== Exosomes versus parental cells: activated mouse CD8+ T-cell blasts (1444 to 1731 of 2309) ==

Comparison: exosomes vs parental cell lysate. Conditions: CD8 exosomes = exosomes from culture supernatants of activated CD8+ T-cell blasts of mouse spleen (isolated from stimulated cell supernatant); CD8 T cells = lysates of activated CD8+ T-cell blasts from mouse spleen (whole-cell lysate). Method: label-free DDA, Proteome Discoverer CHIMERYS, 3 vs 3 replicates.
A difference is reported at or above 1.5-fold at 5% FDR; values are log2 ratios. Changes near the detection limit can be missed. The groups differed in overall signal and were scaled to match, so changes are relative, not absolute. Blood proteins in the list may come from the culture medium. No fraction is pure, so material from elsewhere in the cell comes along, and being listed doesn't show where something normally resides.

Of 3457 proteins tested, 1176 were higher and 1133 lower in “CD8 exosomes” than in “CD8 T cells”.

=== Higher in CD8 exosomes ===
Tcf20 (Transcription factor 20): +2.0, q=0.0002; Galnt1 (Polypeptide N-acetylgalactosaminyltransferase 1): +2.0, q=0.007; Rbm45 (RNA-binding protein 45): +2.0, q=0.002; Rbbp6 (E3 ubiquitin-protein ligase RBBP6): +2.0, q=0.01; Grb2 (Growth factor receptor-bound protein 2): +2.0, q=0.0002; Llgl1 (Lethal(2) giant larvae protein homolog 1): +2.0, q=0.003; Dnajb6 (DnaJ homolog subfamily B member 6): +1.9, q=9e-05; Vps4b (Vacuolar protein sorting-associated protein 4B): +1.9, q=4e-06; Stat6 (Signal transducer and transcription activator 6): +1.9, q=2e-05; Jak3 (Tyrosine-protein kinase JAK3): +1.9, q=3e-05; Trappc12 (Trafficking protein particle complex subunit 12): +1.9, q=0.004.
Rps27a (Ubiquitin-ribosomal protein eS31 fusion protein): +1.9, q=2e-06; Gmip (GEM-interacting protein): +1.9, q=2e-05; Itgb7 (Integrin beta-7): +1.9, q=2e-05; Traf7 (E3 ubiquitin-protein ligase TRAF7): +1.9, q=0.0006; Sqstm1 (Sequestosome-1): +1.9, q=0.0006; Rac2 (Ras-related C3 botulinum toxin substrate 2): +1.9, q=2e-07; B4galnt1 (Beta-1,4 N-acetylgalactosaminyltransferase 1): +1.9, q=1e-05; Trappc13 (Trafficking protein particle complex subunit 13): +1.9, q=0.005; Cdc40 (Pre-mRNA-processing factor 17): +1.9, q=5e-06; Lamp2 (Lysosome-associated membrane glycoprotein 2): +1.9, q=0.0001; Snx9 (Sorting nexin-9): +1.9, q=6e-05.
Mtarc2 (Mitochondrial amidoxime reducing component 2): +1.9, q=5e-05; L1cam (Neural cell adhesion molecule L1): +1.9, q=0.04; Riok3 (Serine/threonine-protein kinase RIO3): +1.8, q=0.01; Chmp4b (Charged multivesicular body protein 4b): +1.8, q=0.001; Trim21 (E3 ubiquitin-protein ligase TRIM21): +1.8, q=0.01; Wwp2 (NEDD4-like E3 ubiquitin-protein ligase WWP2): +1.8, q=0.002; Usp1 (Ubiquitin carboxyl-terminal hydrolase 1): +1.8, q=0.002; Commd2 (COMM domain-containing protein 2): +1.8, q=0.0002; Arfrp1 (ADP-ribosylation factor-related protein 1): +1.8, q=0.006; Pex3 (Peroxisomal biogenesis factor 3): +1.8, q=0.0003; Jak1 (Tyrosine-protein kinase JAK1): +1.8, q=0.0002.
Taf2 (Transcription initiation factor TFIID subunit 2): +1.8, q=8e-05; Cenpu (Centromere protein U): +1.8, q=0.003; Med20 (Mediator of RNA polymerase II transcription subunit 20): +1.8, q=0.0003; Cd86 (T-lymphocyte activation antigen CD86): +1.8, q=0.0008; Tprn (Taperin): +1.8, q=0.0007; Ppic (Peptidyl-prolyl cis-trans isomerase C): +1.8, q=0.008; Cyp20a1 (Cytochrome P450 20A1): +1.8, q=0.0001; Gpc1 (Glypican-1): +1.8, q=0.007; Rab27a (Ras-related protein Rab-27A): +1.8, q=2e-05; Trmt61a (tRNA (adenine(58)-N(1))-methyltransferase catalytic subunit TRMT61A): +1.8, q=0.01; Man2a1 (Alpha-mannosidase 2): +1.8, q=0.0001.
Dock8 (Dedicator of cytokinesis protein 8): +1.8, q=1e-06; Maff (Transcription factor MafF): +1.8, q=0.001; Mob3a (MOB kinase activator 3A): +1.8, q=0.01; Setd1a (Histone-lysine N-methyltransferase SETD1A): +1.8, q=0.03; Slco3a1 (Solute carrier organic anion transporter family member 3A1): +1.8, q=0.002; Smarcd1 (SWI/SNF-related matrix-associated actin-dependent regulator of chromatin subfamily D member 1): +1.8, q=0.0009; Ap2s1 (AP-2 complex subunit sigma): +1.8, q=0.0008; Sipa1l3 (Signal-induced proliferation-associated 1-like protein 3): +1.8, q=0.0004; Naa35 (N-alpha-acetyltransferase 35, NatC auxiliary subunit): +1.7, q=0.007; Lrch1 (Leucine-rich repeat and calponin homology domain-containing protein 1): +1.7, q=0.007; Sirt2 (NAD-dependent protein deacetylase sirtuin-2): +1.7, q=0.0003.
Mgat2 (Alpha-1,6-mannosyl-glycoprotein 2-beta-N-acetylglucosaminyltransferase): +1.7, q=0.0001; Chmp5 (Charged multivesicular body protein 5): +1.7, q=0.0008; Ccs (Copper chaperone for superoxide dismutase): +1.7, q=0.002; Pi4k2a (Phosphatidylinositol 4-kinase type 2-alpha): +1.7, q=0.004; Prdx2 (Peroxiredoxin-2): +1.7, q=2e-06; Lnpk (Endoplasmic reticulum junction formation protein lunapark): +1.7, q=0.0004; Fmnl1 (Formin-like protein 1): +1.7, q=7e-07; Dock9 (Dedicator of cytokinesis protein 9): +1.7, q=0.03; Actr3 (Actin-related protein 3): +1.7, q=2e-07; Erg28 (Ergosterol biosynthetic protein 28 homolog): +1.7, q=0.002; Ap2m1 (AP-2 complex subunit mu): +1.7, q=4e-06.
Rbm19 (Probable RNA-binding protein 19): +1.7, q=0.0005; Pold2 (DNA polymerase delta subunit 2): +1.7, q=0.02; Actr2 (Actin-related protein 2): +1.7, q=3e-07; Exoc4 (Exocyst complex component 4): +1.7, q=0.0005; Arpc1b (Actin-related protein 2/3 complex subunit 1B): +1.7, q=7e-07; Eeig1 (Early estrogen-induced gene 1 protein): +1.7, q=0.009; Gzmb (Granzyme B(G,H)): +1.7, q=3e-07; Dnaja2 (DnaJ homolog subfamily A member 2): +1.7, q=9e-07; Dhx8 (ATP-dependent RNA helicase DHX8): +1.7, q=0.0002; Mgat1 (Alpha-1,3-mannosyl-glycoprotein 2-beta-N-acetylglucosaminyltransferase): +1.7, q=0.002; Ppp1cb (Serine/threonine-protein phosphatase PP1-beta catalytic subunit): +1.7, q=6e-05.
Arpc4 (Actin-related protein 2/3 complex subunit 4): +1.7, q=6e-06; Cc2d1b (Coiled-coil and C2 domain-containing protein 1B): +1.7, q=2e-05; Rab1b (Ras-related protein Rab-1B): +1.7, q=5e-06; Arpc3 (Actin-related protein 2/3 complex subunit 3): +1.7, q=9e-05; Cyth1 (Cytohesin-1): +1.7, q=0.002; Vps25 (Vacuolar protein-sorting-associated protein 25): +1.7, q=0.0007; Plcl2 (Inactive phospholipase C-like protein 2): +1.6, q=3e-05; Tm9sf2 (Transmembrane 9 superfamily member 2): +1.6, q=5e-06; Cltc (Clathrin heavy chain 1): +1.6, q=1e-07; Rab6a (Ras-related protein Rab-6A): +1.6, q=0.0004; Tlr1 (Toll-like receptor 1): +1.6, q=0.0003.
Ap1b1 (AP-1 complex subunit beta-1): +1.6, q=8e-06; Mob2 (MOB kinase activator 2): +1.6, q=0.008; Odr4 (Protein odr-4 homolog): +1.6, q=0.0008; Ppp3r1 (Calcineurin subunit B type 1): +1.6, q=0.0004; Clasp2 (CLIP-associating protein 2): +1.6, q=6e-05; Fermt3 (Fermitin family homolog 3): +1.6, q=4e-07; Mob1b (MOB kinase activator 1B): +1.6, q=7e-06; Erap1 (Endoplasmic reticulum aminopeptidase 1): +1.6, q=1e-05; Tbk1 (Serine/threonine-protein kinase TBK1): +1.6, q=0.03; Stau1 (Double-stranded RNA-binding protein Staufen homolog 1): +1.6, q=0.01; Rtn3 (Reticulon-3): +1.6, q=5e-06.
Capza1 (F-actin-capping protein subunit alpha-1): +1.6, q=9e-07; Ptpre (Receptor-type tyrosine-protein phosphatase epsilon): +1.6, q=0.006; Tprg1l (Tumor protein p63-regulated gene 1-like protein): +1.6, q=0.004; Dhx34 (Probable ATP-dependent RNA helicase DHX34): +1.6, q=0.002; Usp48 (Ubiquitin carboxyl-terminal hydrolase 48): +1.6, q=0.0007; Rasa2 (Ras GTPase-activating protein 2): +1.6, q=0.003; Ptgir (Prostacyclin receptor): +1.6, q=4e-05; Spryd7 (SPRY domain-containing protein 7): +1.6, q=0.008; Thg1l (Probable tRNA(His) guanylyltransferase): +1.6, q=0.0002; Arpc2 (Actin-related protein 2/3 complex subunit 2): +1.6, q=7e-07; Rab4b (Ras-related protein Rab-4B): +1.6, q=0.01.
Cpsf2 (Cleavage and polyadenylation specificity factor subunit 2): +1.6, q=0.0004; Ikbke (Inhibitor of nuclear factor kappa-B kinase subunit epsilon): +1.6, q=1e-05; Stx5 (Syntaxin-5): +1.6, q=0.002; Scarb2 (Lysosome membrane protein 2): +1.6, q=0.001; Kit (Mast/stem cell growth factor receptor Kit): +1.6, q=4e-05; Coro1c (Coronin-1C): +1.6, q=0.0002; Mapk14 (Mitogen-activated protein kinase 14): +1.6, q=5e-06; Srp9 (Signal recognition particle 9 kDa protein): +1.6, q=0.003; Napa (Alpha-soluble NSF attachment protein): +1.6, q=9e-05; Capzb (F-actin-capping protein subunit beta): +1.6, q=3e-07; Gss (Glutathione synthetase): +1.6, q=0.0003.
Sh2d1a (SH2 domain-containing protein 1A): +1.6, q=0.0002; Prkcb (Protein kinase C beta type): +1.6, q=0.0001; Ap1g1 (AP-1 complex subunit gamma-1): +1.5, q=0.0001; Glb1 (Beta-galactosidase): +1.5, q=0.002; Ap2a1 (AP-2 complex subunit alpha-1): +1.5, q=2e-06; Gimap8 (GTPase IMAP family member 8): +1.5, q=0.01; Tmem165 (Putative divalent cation/proton antiporter TMEM165): +1.5, q=0.003; Coro1b (Coronin-1B): +1.5, q=0.002; Swi5 (DNA repair protein SWI5 homolog): +1.5, q=0.003; Capza2 (F-actin-capping protein subunit alpha-2): +1.5, q=2e-06; Anapc1 (Anaphase-promoting complex subunit 1): +1.5, q=0.0001.
Rgs10 (Regulator of G-protein signaling 10): +1.5, q=0.04; Ppp1ca (Serine/threonine-protein phosphatase PP1-alpha catalytic subunit): +1.5, q=0.0002; Actn4 (Alpha-actinin-4): +1.5, q=9e-07; Yipf4 (Protein YIPF4): +1.5, q=0.002; Arhgap30 (Rho GTPase-activating protein 30): +1.5, q=0.001; Galnt2 (Polypeptide N-acetylgalactosaminyltransferase 2): +1.5, q=0.01; Ptp4a3 (Protein tyrosine phosphatase type IVA 3): +1.5, q=0.001; Arhgdib (Rho GDP-dissociation inhibitor 2): +1.5, q=3e-06; Map1lc3b (Microtubule-associated protein 1 light chain 3 beta): +1.5, q=0.002; Ankrd13a (Ankyrin repeat domain-containing protein 13A): +1.5, q=0.004; Elp6 (Elongator complex protein 6): +1.5, q=0.004.
Mettl26 (Methyltransferase-like 26): +1.5, q=0.0005.

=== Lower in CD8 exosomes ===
Eif4g2 (Eukaryotic translation initiation factor 4 gamma 2): -1.3, q=4e-05; Cdk9 (Cyclin-dependent kinase 9): -1.3, q=0.02; Rps27 (Small ribosomal subunit protein eS27): -1.3, q=0.0001; Immt (MICOS complex subunit Mic60): -1.3, q=0.0008; Parp1 (Poly [ADP-ribose] polymerase 1): -1.3, q=2e-05; Rnaseh2b (Ribonuclease H2 subunit B): -1.3, q=0.0007; Rpa1 (Replication protein A 70 kDa DNA-binding subunit): -1.3, q=3e-05; Adk (Adenosine kinase): -1.3, q=0.01.
Tardbp (TAR DNA-binding protein 43): -1.3, q=6e-05; Bop1 (Ribosome biogenesis protein BOP1): -1.3, q=0.0002; Vapa (Vesicle-associated membrane protein-associated protein A): -1.3, q=0.003; Frg1 (Protein FRG1): -1.3, q=0.01; Snrpa1 (U2 small nuclear ribonucleoprotein A'): -1.3, q=4e-05; Vac14 (Protein VAC14 homolog): -1.3, q=0.001; Imp3 (U3 small nucleolar ribonucleoprotein protein IMP3): -1.3, q=0.001; Xpot (Exportin-T): -1.3, q=0.002.
Skic8 (Superkiller complex protein 8): -1.3, q=0.0001; Smc2 (Structural maintenance of chromosomes protein 2): -1.3, q=0.003; Actr10 (Actin-related protein 10): -1.3, q=0.01; Sepsecs (O-phosphoseryl-tRNA(Sec) selenium transferase): -1.3, q=0.005; Cycs (Cytochrome c, somatic): -1.3, q=0.005; Dhx15 (ATP-dependent RNA helicase DHX15): -1.3, q=3e-06; Pes1 (Pescadillo homolog): -1.3, q=0.001; Xcl1 (Lymphotactin): -1.3, q=0.004.
Exosc3 (Exosome complex component RRP40): -1.3, q=0.001; Hnrnpa3 (Heterogeneous nuclear ribonucleoprotein A3): -1.3, q=6e-06; Dut (Deoxyuridine 5'-triphosphate nucleotidohydrolase): -1.3, q=5e-05; Opa1 (Dynamin-like GTPase OPA1, mitochondrial): -1.3, q=0.05; Rps25 (Small ribosomal subunit protein eS25): -1.3, q=1e-05; Elavl1 (ELAV-like protein 1): -1.3, q=4e-05; Rad23b (UV excision repair protein RAD23 homolog B): -1.3, q=7e-05; Hsd17b4 (Peroxisomal multifunctional enzyme type 2): -1.3, q=0.03.
Utp18 (U3 small nucleolar RNA-associated protein 18 homolog): -1.3, q=0.0003; Thumpd1 (THUMP domain-containing protein 1): -1.3, q=9e-05; Pigs (GPI-anchor transamidase component PIGS): -1.3, q=0.004; Dpp9 (Dipeptidyl peptidase 9): -1.3, q=0.03; Rpl22 (Large ribosomal subunit protein eL22): -1.3, q=3e-06; Chic2 (Cysteine-rich hydrophobic domain-containing protein 2): -1.3, q=0.01; Hpf1 (Histone PARylation factor 1): -1.3, q=0.01; Stim1 (Stromal interaction molecule 1): -1.3, q=0.009.
Rbpj (Recombining binding protein suppressor of hairless): -1.2, q=5e-05; Naa50 (N-alpha-acetyltransferase 50): -1.2, q=0.0009; Ranbp9 (Ran-binding protein 9): -1.2, q=0.01; Rpl35 (Large ribosomal subunit protein uL29): -1.2, q=4e-05; Nmi (N-myc-interactor): -1.2, q=0.004; Hmgb3 (High mobility group protein B3): -1.2, q=0.009; H2az1 (Histone H2A.Z): -1.2, q=6e-05; Ddx24 (ATP-dependent RNA helicase DDX24): -1.2, q=0.001.
Cbl (E3 ubiquitin-protein ligase CBL): -1.2, q=0.005; Psmc4 (26S proteasome regulatory subunit 6B): -1.2, q=2e-05; Uck2 (Uridine-cytidine kinase 2): -1.2, q=0.001; Prpf19 (Pre-mRNA-processing factor 19): -1.2, q=2e-05; Clns1a (Methylosome subunit pICln): -1.2, q=0.02; Nelfcd (Negative elongation factor D): -1.2, q=0.01; Dck (Deoxycytidine kinase): -1.2, q=0.003; Ifi35 (Interferon-induced 35 kDa protein homolog): -1.2, q=0.02.
Rcc2 (Protein RCC2): -1.2, q=4e-06; Nol11 (Nucleolar protein 11): -1.2, q=0.0008; Clpx (ATP-dependent clpX-like chaperone, mitochondrial): -1.2, q=0.005; P4hb (Protein disulfide-isomerase): -1.2, q=3e-06; Pygb (Glycogen phosphorylase, brain form): -1.2, q=6e-05; Chchd3 (MICOS complex subunit Mic19): -1.2, q=0.004; Tjp2 (Tight junction protein 2): -1.2, q=0.03; Cdca3 (Cell division cycle-associated protein 3): -1.2, q=0.02.
Snrpb2 (U2 small nuclear ribonucleoprotein B''): -1.2, q=0.005; Rae1 (mRNA export factor): -1.2, q=0.04; Rbbp7 (Histone-binding protein RBBP7): -1.2, q=0.0001; Cog7 (Conserved oligomeric Golgi complex subunit 7): -1.2, q=0.004; Ap4e1 (AP-4 complex subunit epsilon-1): -1.2, q=0.002; Txndc9 (Thioredoxin domain-containing protein 9): -1.2, q=0.006; Dnajc2 (DnaJ homolog subfamily C member 2): -1.2, q=0.0002; Sting1 (Stimulator of interferon genes protein): -1.2, q=6e-05.
Ctss (Cathepsin S): -1.2, q=0.03; Cdc73 (Parafibromin): -1.2, q=0.02; Usp5 (Ubiquitin carboxyl-terminal hydrolase 5): -1.2, q=0.001; Tcea1 (Transcription elongation factor A protein 1): -1.2, q=0.0007; Elp2 (Elongator complex protein 2): -1.2, q=0.04; Polr2a (DNA-directed RNA polymerase II subunit RPB1): -1.2, q=0.006; Rbm25 (RNA-binding protein 25): -1.2, q=0.0006; Aimp2 (Aminoacyl tRNA synthase complex-interacting multifunctional protein 2): -1.2, q=0.008.
Morf4l2 (Mortality factor 4-like protein 2): -1.2, q=0.004; H4c1 (Histone H4): -1.2, q=3e-06; Mrps26 (Small ribosomal subunit protein mS26): -1.2, q=0.003; U2af2 (Splicing factor U2AF 65 kDa subunit): -1.2, q=1e-05; Lrp6 (Low-density lipoprotein receptor-related protein 6): -1.2, q=0.003; FAM120A (Constitutive coactivator of PPAR-gamma-like protein 1): -1.2, q=0.01; Ankrd17 (Ankyrin repeat domain-containing protein 17): -1.2, q=0.003; Prim2 (DNA primase large subunit): -1.2, q=0.05.
Ssb (Lupus La protein homolog): -1.2, q=8e-05; Nifk (MKI67 FHA domain-interacting nucleolar phosphoprotein): -1.2, q=0.03; Rps19 (Small ribosomal subunit protein eS19): -1.2, q=2e-06; Stat1 (Signal transducer and activator of transcription 1): -1.1, q=6e-05; Chd4 (Chromodomain-helicase-DNA-binding protein 4): -1.1, q=0.0001; Eif2b5 (Translation initiation factor eIF2B subunit epsilon): -1.1, q=0.003; Arfgap2 (ADP-ribosylation factor GTPase-activating protein 2): -1.1, q=0.04; Fam98a (Protein FAM98A): -1.1, q=0.01.
Mtap (S-methyl-5'-thioadenosine phosphorylase): -1.1, q=0.0001; Ddx47 (Probable ATP-dependent RNA helicase DDX47): -1.1, q=0.004; Sipa1 (Signal-induced proliferation-associated protein 1): -1.1, q=0.02; Scd2 (Stearoyl-CoA desaturase 2): -1.1, q=0.004; Rpl23 (Large ribosomal subunit protein uL14): -1.1, q=1e-05; Gimap1 (GTPase IMAP family member 1): -1.1, q=0.01; Ppme1 (Protein phosphatase methylesterase 1): -1.1, q=0.02; Rpl38 (Large ribosomal subunit protein eL38): -1.1, q=0.002.
Pdcd5 (Programmed cell death protein 5): -1.1, q=0.03; Cyb5r3 (NADH-cytochrome b5 reductase 3): -1.1, q=0.003; Rps15 (Small ribosomal subunit protein uS19): -1.1, q=0.0001; Nup62 (Nuclear pore glycoprotein p62): -1.1, q=0.03; Eef1akmt2 (EEF1A lysine methyltransferase 2): -1.1, q=0.02; Pa2g4 (Proliferation-associated protein 2G4): -1.1, q=4e-06; Naca (Nascent polypeptide-associated complex subunit alpha, muscle-specific form): -1.1, q=3e-05; Purb (Transcriptional regulator protein Pur-beta): -1.1, q=0.03.
Eif5b (Eukaryotic translation initiation factor 5B): -1.1, q=0.0001; Snrpd1 (Small nuclear ribonucleoprotein Sm D1): -1.1, q=4e-05; Ero1a (ERO1-like protein alpha): -1.1, q=0.0002; Mdp1 (Magnesium-dependent phosphatase 1): -1.1, q=0.01; Prpf38a (Pre-mRNA-splicing factor 38A): -1.1, q=0.006; Bag6 (Large proline-rich protein BAG6): -1.1, q=0.008; Ptbp3 (Polypyrimidine tract-binding protein 3): -1.1, q=0.0005; Xrn1 (5'-3' exoribonuclease 1): -1.1, q=0.004.
Polr2e (DNA-directed RNA polymerases I, II, and III subunit RPABC1): -1.1, q=0.002; Noc2l (Nucleolar complex protein 2 homolog): -1.1, q=0.01; Ncaph (Condensin complex subunit 2): -1.1, q=0.02; Pgrmc2 (Membrane-associated progesterone receptor component 2): -1.1, q=0.003; Gimap4 (GTPase IMAP family member 4): -1.1, q=3e-06; Tpx2 (Targeting protein for Xklp2): -1.1, q=0.001; Mars1 (Methionine--tRNA ligase, cytoplasmic): -1.1, q=1e-05; Nt5c3b (7-methylguanosine phosphate-specific 5'-nucleotidase): -1.1, q=0.02.
Ppib (Peptidyl-prolyl cis-trans isomerase B): -1.1, q=4e-05; Gvin1 (Interferon-induced very large GTPase 1): -1.1, q=4e-05; Elp1 (Elongator complex protein 1): -1.1, q=0.003; Eif4g1 (Eukaryotic translation initiation factor 4 gamma 1): -1.1, q=3e-05; Tap2 (Antigen peptide transporter 2): -1.1, q=0.002; Rnf20 (E3 ubiquitin-protein ligase BRE1A): -1.1, q=0.02; Gmps (GMP synthase [glutamine-hydrolyzing]): -1.1, q=0.0001; Map2k3 (Dual specificity mitogen-activated protein kinase kinase 3): -1.1, q=0.02.
Trim28 (Transcription intermediary factor 1-beta): -1.1, q=2e-05; Dhx9 (ATP-dependent RNA helicase A): -1.1, q=5e-06; Snrpd2 (Small nuclear ribonucleoprotein Sm D2): -1.1, q=0.0002; Bub3 (Mitotic checkpoint protein BUB3): -1.1, q=3e-05; Fam50a (Protein FAM50A): -1.1, q=0.01; Nop2 (28S rRNA (cytosine-C(5))-methyltransferase): -1.1, q=0.001; Ptpn2 (Tyrosine-protein phosphatase non-receptor type 2): -1.1, q=0.004; Nop56 (Nucleolar protein 56): -1.1, q=2e-05.